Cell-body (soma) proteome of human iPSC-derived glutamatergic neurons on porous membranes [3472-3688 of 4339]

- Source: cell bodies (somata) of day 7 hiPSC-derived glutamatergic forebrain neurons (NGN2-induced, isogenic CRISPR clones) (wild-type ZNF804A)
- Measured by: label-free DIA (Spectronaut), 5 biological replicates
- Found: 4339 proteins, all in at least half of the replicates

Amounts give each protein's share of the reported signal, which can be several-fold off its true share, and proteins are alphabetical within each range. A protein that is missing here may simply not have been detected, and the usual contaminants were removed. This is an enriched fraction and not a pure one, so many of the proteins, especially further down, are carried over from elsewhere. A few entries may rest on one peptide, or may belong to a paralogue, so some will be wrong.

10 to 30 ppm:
gene	protein_id	name	known_location
AAGAB	Q6PD74	Alpha- and gamma-adaptin-binding protein p34	cytoplasm and cytosol
ACBD6	Q9BR61	Acyl-CoA-binding domain-containing protein 6	cytoplasm and nucleus
ACTL6B	O94805	Actin-like protein 6B	nucleus
ACTN2	P35609	Alpha-actinin-2	cytoplasm and myofibril
ACTR10	Q9NZ32	Actin-related protein 10	cytoplasm and cytoskeleton
ADAM11	O75078	Disintegrin and metalloproteinase domain-containing protein 11	presynaptic cell membrane and perikaryon
ADAM23	O75077	Disintegrin and metalloproteinase domain-containing protein 23	cell membrane and secreted
ANAPC1	Q9H1A4	Anaphase-promoting complex subunit 1	
ANKRD13A	Q8IZ07	Ankyrin repeat domain-containing protein 13A	cell membrane and late endosome
ANXA3	P12429	Annexin A3	
APBB1	O00213	Amyloid beta precursor protein binding family B member 1	cell membrane and cytoplasm
ARFGAP1	Q8N6T3	ADP-ribosylation factor GTPase-activating protein 1	cytoplasm and Golgi
ARL15	Q9NXU5	ADP-ribosylation factor-like protein 15	
ARPIN	Q7Z6K5	Arpin	cell projection and lamellipodium
ASCC1	Q8N9N2	Activating signal cointegrator 1 complex subunit 1	nucleus
ASRGL1	Q7L266	Isoaspartyl peptidase/L-asparaginase	cytoplasm
ATG3	Q9NT62	Ubiquitin-like-conjugating enzyme ATG3	cytoplasm
ATL2	Q8NHH9	Atlastin-2	endoplasmic reticulum
ATP6V1G1	O75348	V-type proton ATPase subunit G 1	apical cell membrane
BACE1	P56817	Beta-secretase 1	cell membrane and Golgi
BCL7C	Q8WUZ0	B-cell CLL/lymphoma 7 protein family member C	
BHMT	Q93088	Betaine--homocysteine S-methyltransferase 1	cytoplasm and cytosol
BLVRB	P30043	Flavin reductase (NADPH)	cytoplasm
BRCC3	P46736	Lys-63-specific deubiquitinase BRCC36	nucleus and cytoplasm
C17orf75	Q9HAS0	Protein Njmu-R1	Golgi and cytoplasmic vesicle
CACNB1	Q02641	Voltage-dependent L-type calcium channel subunit beta-1	cell membrane and sarcolemma
CBX8	Q9HC52	Chromobox protein homolog 8	nucleus
CCDC51	Q96ER9	Mitochondrial potassium channel	mitochondrion
CDC37L1	Q7L3B6	Hsp90 co-chaperone Cdc37-like 1	cytoplasm
CEP170B	Q9Y4F5	Centrosomal protein of 170 kDa protein B	cytoplasm and cytoskeleton
CERT1	Q9Y5P4	Ceramide transfer protein	cytoplasm and Golgi
CHCHD4	Q8N4Q1	Mitochondrial intermembrane space import and assembly protein 40	mitochondrion
CHGB	P05060	Secretogranin-1	secreted
CLMP	Q9H6B4	CXADR-like membrane protein	cell junction and tight junction
COG4	Q9H9E3	Conserved oligomeric Golgi complex subunit 4	cytoplasm and cytosol
COG5	Q9UP83	Conserved oligomeric Golgi complex subunit 5	cytoplasm and cytosol
COIL	P38432	Coilin	nucleus and cajal body
COMMD7	Q86VX2	COMM domain-containing protein 7	cytoplasmic vesicle
CRIP2	P52943	Cysteine-rich protein 2	
CRYBG3	Q68DQ2	Very large A-kinase anchor protein	
CSNK1G1	Q9HCP0	Casein kinase I isoform gamma-1	cytoplasm
CTIF	O43310	CBP80/20-dependent translation initiation factor	cytoplasm and perinuclear region
CYSTM1	Q9H1C7	Cysteine-rich and transmembrane domain-containing protein 1	membrane
DAGLB	Q8NCG7	Diacylglycerol lipase-beta	cell membrane
DCAF5	Q96JK2	DDB1- and CUL4-associated factor 5	
DDX47	Q9H0S4	Probable ATP-dependent RNA helicase DDX47	nucleus and nucleolus
DDX49	Q9Y6V7	Probable ATP-dependent RNA helicase DDX49	nucleus and nucleolus
DENND10P1/DENND10	Q6NSW5	Putative DENN domain-containing protein 10 B	late endosome
DHX57	Q6P158	Putative ATP-dependent RNA helicase DHX57	
DLG4	P78352	Disks large homolog 4	cell membrane and postsynaptic density
DNAJB1	P25685	DnaJ homolog subfamily B member 1	cytoplasm and nucleus
DNAJB6	O75190	DnaJ homolog subfamily B member 6	cytoplasm and perinuclear region
DTX3	Q8N9I9	Probable E3 ubiquitin-protein ligase DTX3	cytoplasm
EEIG2	Q5T8I3	EEIG family member 2	
EFR3B	Q9Y2G0	Protein EFR3 homolog B	cell membrane and cytoplasm
EHBP1	Q8NDI1	EH domain-binding protein 1	cytoplasm and membrane
ELAPOR2	A8MWY0	Endosome/lysosome-associated apoptosis and autophagy regulator family member 2	cell membrane
ELMO2	Q96JJ3	Engulfment and cell motility protein 2	cytoplasm and cytosol
EPB41L5	Q9HCM4	Band 4.1-like protein 5	cytoplasm and cell junction
EPHA5	P54756	Ephrin type-A receptor 5	cell membrane and cell projection
EVI5L	Q96CN4	EVI5-like protein	
EXOSC4	Q9NPD3	Exosome complex component RRP41	cytoplasm and nucleus
FADS1	O60427	Acyl-CoA (8-3)-desaturase	endoplasmic reticulum and mitochondrion
FASTKD2	Q9NYY8	FAST kinase domain-containing protein 2, mitochondrial	mitochondrion
FBXO2	Q9UK22	F-box only protein 2	cytoplasm and microsome membrane
FIBP	O43427	Acidic fibroblast growth factor intracellular-binding protein	nucleus and endomembrane system
FITM2	Q8N6M3	Acyl-coenzyme A diphosphatase FITM2	endoplasmic reticulum
FMN2	Q9NZ56	Formin-2	cytoplasm and cytoskeleton
GALE	Q14376	UDP-glucose 4-epimerase	
GATB	O75879	Glutamyl-tRNA(Gln) amidotransferase subunit B, mitochondrial	mitochondrion
GBA2	Q9HCG7	Non-lysosomal glucosylceramidase	endoplasmic reticulum and Golgi
GNG4	P50150	Guanine nucleotide-binding protein G(I)/G(S)/G(O) subunit gamma-4	cell membrane
GNPAT	O15228	Dihydroxyacetone phosphate acyltransferase	peroxisome
GOLGA4	Q13439	Golgin subfamily A member 4	cytoplasm and Golgi
GRAMD1A	M0QZ12	Protein Aster-A	
GUF1	Q8N442	Translation factor GUF1, mitochondrial	mitochondrion
HCCS	P53701	Holocytochrome c-type synthase	mitochondrion and membrane
HOMER1	Q86YM7	Homer protein homolog 1	cytoplasm and postsynaptic density
HSDL2	Q6YN16	Hydroxysteroid dehydrogenase-like protein 2	peroxisome and mitochondrion
HTT	P42858	Huntingtin	cytoplasm and nucleus
ICMT	O60725	Protein-S-isoprenylcysteine O-methyltransferase	endoplasmic reticulum
IFIT5	Q13325	Interferon-induced protein with tetratricopeptide repeats 5	cell projection and ruffle membrane
INO80D	Q53TQ3	INO80 complex subunit D	nucleus
INTS10	Q9NVR2	Integrator complex subunit 10	nucleus
INTS7	Q9NVH2	Integrator complex subunit 7	nucleus and chromosome
ISCA1	Q9BUE6	Iron-sulfur cluster assembly 1 homolog, mitochondrial	mitochondrion
ITM2C	Q9NQX7	Integral membrane protein 2C	lysosome and cell membrane
KAT7	O95251	Histone acetyltransferase KAT7	nucleus and chromosome
KAT8	Q9H7Z6	Histone acetyltransferase KAT8	nucleus and chromosome
KIAA0319L	Q8IZA0	Dyslexia-associated protein KIAA0319-like protein	cytoplasmic granule membrane and Golgi
KIAA2013	Q8IYS2	Uncharacterized protein KIAA2013	membrane
KIF21B	O75037	Kinesin-like protein KIF21B	cytoplasm and cytoskeleton
LCLAT1	Q6UWP7	Lysocardiolipin acyltransferase 1	endoplasmic reticulum
LEMD2	Q8NC56	LEM domain-containing protein 2	nucleus and cytoplasm
LEO1	Q8WVC0	RNA polymerase-associated protein LEO1	nucleus
LRBA	P50851	Lipopolysaccharide-responsive and beige-like anchor protein	cell membrane and endoplasmic reticulum
LRCH1	Q9Y2L9	Leucine-rich repeat and calponin homology domain-containing protein 1	cytoplasm
LRPAP1	P30533	Alpha-2-macroglobulin receptor-associated protein	rough endoplasmic reticulum lumen and endoplasmic reticulum
LRWD1	Q9UFC0	Leucine-rich repeat and WD repeat-containing protein 1	nucleus and chromosome
MAPK10	A0A286YEN5	Stress-activated protein kinase JNK	
MARK1	Q9P0L2	Serine/threonine-protein kinase MARK1	cell membrane and cytoplasm
MEAK7	Q6P9B6	MTOR-associated protein MEAK7	membrane and cytoplasm
MED15	Q96RN5	Mediator of RNA polymerase II transcription subunit 15	cytoplasm and nucleus
MED23	Q9ULK4	Mediator of RNA polymerase II transcription subunit 23	nucleus
MFGE8	Q08431	Lactadherin	membrane and secreted
MGRN1	O60291	E3 ubiquitin-protein ligase MGRN1	early endosome and cytoplasm
MINK1	Q8N4C8	Misshapen-like kinase 1	cytoplasm and postsynaptic density
MON2	Q7Z3U7	Protein MON2 homolog	early endosome membrane
MPHOSPH10	O00566	U3 small nucleolar ribonucleoprotein protein MPP10	nucleus and nucleolus
MPI	P34949	Mannose-6-phosphate isomerase	cytoplasm
MRPL15	Q9P015	Large ribosomal subunit protein uL15m	mitochondrion
MRPL16	Q9NX20	Large ribosomal subunit protein uL16m	mitochondrion
MRPL28	Q13084	Large ribosomal subunit protein bL28m	mitochondrion
MRPL47	Q9HD33	Large ribosomal subunit protein uL29m	mitochondrion
MSANTD4	Q8NCY6	Myb/SANT-like DNA-binding domain-containing protein 4	
MTHFR	P42898	Methylenetetrahydrofolate reductase (NADPH)	
MTMR7	Q9Y216	Phosphatidylinositol-3-phosphate phosphatase MTMR7	cytoplasm and endomembrane system
MTPAP	Q9NVV4	Poly(A) RNA polymerase, mitochondrial	cytoplasm and mitochondrion
MVB12B	Q9H7P6	Multivesicular body subunit 12B	endosome and late endosome membrane
MYCBP2	O75592	E3 ubiquitin-protein ligase MYCBP2	nucleus and cell projection
NCAM1	A0A087WTF6	Neural cell adhesion molecule 1	
NDUFAF4	Q9P032	NADH dehydrogenase [ubiquinone] 1 alpha subcomplex assembly factor 4	mitochondrion and membrane
NEMF	O60524	Ribosome quality control complex subunit NEMF	cytoplasm and cytosol
NFS1	Q9Y697	Cysteine desulfurase	mitochondrion and cytoplasm
NGLY1	Q96IV0	Peptide-N(4)-(N-acetyl-beta-glucosaminyl)asparagine amidase	cytoplasm
NHEJ1	Q9H9Q4	Non-homologous end-joining factor 1	nucleus and chromosome
NLRP2	Q9NX02	NACHT, LRR and PYD domains-containing protein 2	cytoplasm
NOC3L	Q8WTT2	Nucleolar complex protein 3 homolog	nucleus and nucleolus
NT5C3A	Q9H0P0	Cytosolic 5'-nucleotidase 3A	cytoplasm and endoplasmic reticulum
NUDCD3	Q8IVD9	NudC domain-containing protein 3	
NUP188	Q5SRE5	Nucleoporin NUP188	nucleus and nuclear pore complex
NUP58	Q9BVL2	Nucleoporin p58/p45	nucleus and nuclear pore complex
OCIAD2	Q56VL3	OCIA domain-containing protein 2	endosome and mitochondrion
ORC2	Q13416	Origin recognition complex subunit 2	nucleus
OSBPL11	Q9BXB4	Oxysterol-binding protein-related protein 11	late endosome membrane and Golgi
PAK1IP1	Q9NWT1	p21-activated protein kinase-interacting protein 1	nucleus and nucleolus
PALLD	Q8WX93	Palladin	cytoplasm and cytoskeleton
PCSK1	P29120	Neuroendocrine convertase 1	cytoplasmic vesicle and secretory vesicle
PDCD11	Q14690	Protein RRP5 homolog	nucleus and nucleolus
PEX11B	O96011	Peroxisomal membrane protein 11B	peroxisome
PEX19	P40855	Peroxisomal biogenesis factor 19	cytoplasm and peroxisome
PEX5	P50542	Peroxisomal targeting signal 1 receptor	cytoplasm and cytosol
PHYHIPL	Q96FC7	Phytanoyl-CoA hydroxylase-interacting protein-like	
PIK3R1	P27986	Phosphatidylinositol 3-kinase regulatory subunit alpha	
PIN4	Q9Y237	Peptidyl-prolyl cis-trans isomerase NIMA-interacting 4	nucleus and nucleolus
PIP4K2C	Q8TBX8	Phosphatidylinositol 5-phosphate 4-kinase type-2 gamma	endoplasmic reticulum and cytoplasm
PLXNB2	O15031	Plexin-B2	cell membrane
PNISR	Q8TF01	Arginine/serine-rich protein PNISR	nucleus
POP1	Q99575	Ribonucleases P/MRP protein subunit POP1	nucleus and nucleolus
PRPF39	Q86UA1	Pre-mRNA-processing factor 39	nucleus
PRTFDC1	Q9NRG1	Phosphoribosyltransferase domain-containing protein 1	
PTGR1	Q14914	Prostaglandin reductase 1	cytoplasm
PTPRS	Q13332	Receptor-type tyrosine-protein phosphatase S	cell membrane and cell projection
RABGAP1L	A0A804HKD7	Rab GTPase-activating protein 1-like	
RBM4B	Q9BQ04	RNA-binding protein 4B	nucleus and nucleolus
RCOR3	Q9P2K3	REST corepressor 3	nucleus
RFC5	P40937	Replication factor C subunit 5	nucleus
RIOK3	O14730	Serine/threonine-protein kinase RIO3	cytoplasm
SAMD1	Q6SPF0	Sterile alpha motif domain-containing protein 1	nucleus and chromosome
SBF1	O95248	Myotubularin-related protein 5	cytoplasm and perinuclear region
SCARB1	Q8WTV0	Scavenger receptor class B member 1	cell membrane and membrane
SCYL1	Q96KG9	N-terminal kinase-like protein	cytoplasm and cytoskeleton
SDSL	Q96GA7	Serine dehydratase-like	
SHPK	Q9UHJ6	Sedoheptulokinase	cytoplasm
SLC12A9	Q9BXP2	Solute carrier family 12 member 9	cell membrane and lysosome
SLC30A7	Q8NEW0	Zinc transporter 7	Golgi and cytoplasmic vesicle
SLC35A4	L0R6Q1	SLC35A4 upstream open reading frame protein	mitochondrion
SLC38A10	Q9HBR0	Solute carrier family 38 member 10	membrane
SLC44A2	Q8IWA5	Choline transporter-like protein 2	cell membrane and mitochondrion
SLC4A8	Q2Y0W8	Electroneutral sodium bicarbonate exchanger 1	apical cell membrane and basolateral cell membrane
SMAD2	Q15796	Mothers against decapentaplegic homolog 2	cytoplasm and nucleus
SMC2	O95347	Structural maintenance of chromosomes protein 2	nucleus and cytoplasm
SNAP29	O95721	Synaptosomal-associated protein 29	cytoplasm and Golgi
SNX5	Q9Y5X3	Sorting nexin-5	endosome and early endosome
SP3	Q02447	Transcription factor Sp3	nucleus and pml body
SPAST	Q9UBP0	Spastin	membrane and endoplasmic reticulum
SPEN	Q96T58	Msx2-interacting protein	nucleus
SPG21	Q9NZD8	Maspardin	cytoplasm and cytosol
STAM2	O75886	Signal transducing adapter molecule 2	cytoplasm and early endosome membrane
STK38	Q15208	Serine/threonine-protein kinase 38	nucleus and cytoplasm
SVIL	O95425	Supervillin	cell membrane and cytoplasm
SYPL1	Q16563	Synaptophysin-like protein 1	cytoplasmic vesicle membrane and melanosome
TAOK2	Q9UL54	Serine/threonine-protein kinase TAO2	cytoplasmic vesicle membrane and cytoplasm
TARS2	Q9BW92	Threonine--tRNA ligase, mitochondrial	mitochondrion
TAX1BP3	O14907	Tax1-binding protein 3	cytoplasm and nucleus
TBC1D13	Q9NVG8	TBC1 domain family member 13	membrane and cytoplasm
TBCE	Q15813	Tubulin-specific chaperone E	cytoplasm and cytoskeleton
TBL2	Q9Y4P3	Transducin beta-like protein 2	
TFIP11	Q9UBB9	Tuftelin-interacting protein 11	cytoplasm and nucleus
TIMM17B	O60830	Mitochondrial import inner membrane translocase subunit Tim17-B	mitochondrion
TLK2	Q86UE8	Serine/threonine-protein kinase tousled-like 2	nucleus and nucleoplasm
TMCO1	Q9UM00	Calcium load-activated calcium channel	endoplasmic reticulum and Golgi
TOMM34	Q15785	Mitochondrial import receptor subunit TOM34	cytoplasm and mitochondrion
TST	Q16762	Thiosulfate sulfurtransferase	mitochondrion
TXLNG	Q9NUQ3	Gamma-taxilin	nucleus and cytoplasm
UBL4A	P11441	Ubiquitin-like protein 4A	cytoplasm and cytosol
UBL7	Q96S82	Ubiquitin-like protein 7	
UCK2	Q9BZX2	Uridine-cytidine kinase 2	
UNC45A	Q9H3U1	Protein unc-45 homolog A	cytoplasm and perinuclear region
UNC45B	Q8IWX7	Protein unc-45 homolog B	cytoplasm and myofibril
UQCR10	Q9UDW1	Cytochrome b-c1 complex subunit 9	mitochondrion
UTP3	Q9NQZ2	Something about silencing protein 10	nucleus and nucleolus
UTP4	Q969X6	U3 small nucleolar RNA-associated protein 4 homolog	nucleus and nucleolus
UTP6	Q9NYH9	U3 small nucleolar RNA-associated protein 6 homolog	nucleus and nucleolus
VAMP1	P23763	Vesicle-associated membrane protein 1	cytoplasmic vesicle and secretory vesicle
VPS52	Q8N1B4	Vacuolar protein sorting-associated protein 52 homolog	Golgi and endosome membrane
WAC	Q9BTA9	WW domain-containing adapter protein with coiled-coil	nucleus
WDR4	P57081	tRNA (guanine-N(7)-)-methyltransferase non-catalytic subunit WDR4	nucleus and chromosome
WDR45B	Q5MNZ6	WD repeat domain phosphoinositide-interacting protein 3	preautophagosomal structure and lysosome
WDR89	Q96FK6	WD repeat-containing protein 89	
XAB2	Q9HCS7	Pre-mRNA-splicing factor SYF1	nucleus
YIPF5	Q969M3	Protein YIPF5	endoplasmic reticulum and Golgi
ZEB1	P37275	Zinc finger E-box-binding homeobox 1	nucleus
ZFAND1	Q8TCF1	AN1-type zinc finger protein 1	cytoplasm and stress granule
ZFYVE16	Q7Z3T8	Zinc finger FYVE domain-containing protein 16	cytoplasm and early endosome membrane
ZMYM4	Q5VZL5	Zinc finger MYM-type protein 4	
ZNF358	Q9NW07	Zinc finger protein 358	nucleus